# Cupriavidus necator H16_A3626 – YMGG-like Gly-zipper domain-containing protein

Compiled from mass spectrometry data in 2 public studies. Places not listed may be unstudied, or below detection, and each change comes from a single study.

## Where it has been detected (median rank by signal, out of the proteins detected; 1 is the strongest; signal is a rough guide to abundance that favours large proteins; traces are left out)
  cultured cells: rank 1500 of 4100 (1 study)

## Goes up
  5% CO2 vs 0.05% CO2 [Cupriavidus necator H16 strain 2071 autotrophic cultures]: 2.2-fold (n=3)

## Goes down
  dilution rate 0.25 per h vs 0.05 per h, both fructose-limited [Cupriavidus necator H16 cells from substrate-limited chemostats]: 16-fold (n=4)